**NAD-capped RNA hydrolase NUDT12 (NUDT12) in Sus scrofa**

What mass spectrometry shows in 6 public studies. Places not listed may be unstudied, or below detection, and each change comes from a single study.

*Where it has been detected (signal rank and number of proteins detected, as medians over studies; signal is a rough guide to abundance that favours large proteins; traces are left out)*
- kidney [#1000 of 3300 (1 study)]
- liver [#2200 of 5600 (1 study)]
- pituitary gland [#2800 of 6400 (1 study)]
- endometrium [#3500 of 5100 (1 study)]
- pancreas [#4000 of 6000 (1 study)]

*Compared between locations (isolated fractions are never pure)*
- jejunum vs proximal colon — gastrointestinal mucus of adult pig — 1.4-fold higher (n=3)